LOC100793982 (60S ribosomal protein L27), Glycine max [I1MGV6]

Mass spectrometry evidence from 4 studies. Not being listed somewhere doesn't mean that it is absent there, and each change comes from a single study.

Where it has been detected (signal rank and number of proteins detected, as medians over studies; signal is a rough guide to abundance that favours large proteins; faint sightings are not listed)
• seed — no. 610 of 3500 (1 study)
• root — no. 1300 of 5500 (1 study)
• radicle — no. 980 of 3100 (1 study)
• alternative protein food — no. 1400 of 4300 (1 study)